Homo sapiens Ubiquitin carboxyl-terminal hydrolase MINDY (K7N7A8)

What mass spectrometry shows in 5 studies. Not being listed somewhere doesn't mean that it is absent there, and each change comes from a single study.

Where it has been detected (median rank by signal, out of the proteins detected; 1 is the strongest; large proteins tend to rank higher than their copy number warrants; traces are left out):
- mitral valve	#340 of 780 (1 study)
- infrarenal aorta	#720 of 2300 (1 study)
- pancreatic islets	#1200 of 4700 (1 study)
- mural thrombus	#900 of 1700 (1 study)
- breast tumor	#3700 of 6700 (1 study)
- prefrontal cortex	#5100 of 8500 (1 study)

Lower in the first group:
- aneurysm tissue without thrombus vs control aorta, in infrarenal abdominal aorta tissue from human adults: 3.9x (n=5)